Title: PLEKHO2, Uncharacterized protein in Equus caballus

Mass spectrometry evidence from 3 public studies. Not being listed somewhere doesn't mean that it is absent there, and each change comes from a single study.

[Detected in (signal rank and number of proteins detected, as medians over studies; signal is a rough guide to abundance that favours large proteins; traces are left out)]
* myofibroblasts — no. 1000 of 3200 (1 study)
* superficial digital flexor tendon — no. 2700 of 4600 (1 study)
* right atrium — no. 2800 of 4800 (1 study)
* left atrium — no. 2900 of 4500 (1 study)
* right ventricle — no. 3100 of 4600 (1 study)